Title: Drosophila melanogaster Uncharacterized protein, isoform B (Dmel\CG7737)

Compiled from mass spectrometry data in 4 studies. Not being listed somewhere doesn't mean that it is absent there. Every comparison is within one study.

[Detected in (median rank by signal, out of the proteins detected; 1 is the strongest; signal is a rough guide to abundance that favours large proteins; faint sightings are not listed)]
- testis  #2100 of 5700 (1 study)
- prepupa  #2400 of 6900 (1 study)
- larva  #2100 of 5000 (1 study)

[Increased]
- POLγ exonuclease-deficient mtDNA mutator vs tamas wild-type control — fat body of third instar Drosophila melanogaster larvae — 2.1x (n=4)
- POLγ exonuclease-deficient mtDNA mutator vs tamas wild-type control — whole third instar Drosophila melanogaster larvae — 1.9x (n=4)

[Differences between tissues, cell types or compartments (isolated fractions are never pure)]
- jump muscle vs flight muscle — Drosophila melanogaster — 2.6x higher (n=2)